Mycobacterium tuberculosis ilvX Putative acetolactate synthase large subunit IlvX

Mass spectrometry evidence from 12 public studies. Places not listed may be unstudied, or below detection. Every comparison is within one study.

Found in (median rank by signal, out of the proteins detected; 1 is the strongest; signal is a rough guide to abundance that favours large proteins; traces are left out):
  cultured cells [no. 260 of 2000 (11 studies, middle half 170 to 320)]

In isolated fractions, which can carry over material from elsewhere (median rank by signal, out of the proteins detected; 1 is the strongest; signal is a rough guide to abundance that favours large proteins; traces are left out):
  cultured cells, culture medium [no. 110 of 780 (1 study)]

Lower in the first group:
  Mycobacterium tuberculosis H37Rv cultures in Sauton's medium; zinc-limited vs zinc-replete medium: 2.1x (n=3)
  culture filtrate of Mycobacterium tuberculosis clinical isolate S169 cultures; acid stress pH 4.5 vs pH 6.5: 3x (n=3)